# tars1 (threonine--tRNA ligase), Danio rerio

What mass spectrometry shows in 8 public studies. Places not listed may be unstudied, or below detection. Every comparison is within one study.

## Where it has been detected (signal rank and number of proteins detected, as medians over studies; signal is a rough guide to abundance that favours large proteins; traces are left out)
PAC2 cells | no. 470 of 6400 (1 study)
embryo | no. 440 of 1500 (1 study)
larva | no. 880 of 6000 (1 study)
gut | no. 250 of 480 (1 study)
sperm | no. 940 of 4700 (1 study)
liver | no. 1100 of 5200 (1 study)
gastrointestinal tract | no. 930 of 1700 (1 study)
eye | no. 1600 of 2700 (1 study)